== Tc00.1047053509761.10 (FACT complex subunit), Trypanosoma cruzi ==

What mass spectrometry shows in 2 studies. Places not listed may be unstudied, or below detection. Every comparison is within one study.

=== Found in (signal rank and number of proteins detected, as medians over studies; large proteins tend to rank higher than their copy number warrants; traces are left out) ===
- epimastigotes [#400 of 7500 (1 study)]
- amastigotes [#440 of 4700 (1 study)]
- trypomastigotes [#540 of 3400 (1 study)]
- cultured cells [#1100 of 1900 (1 study)]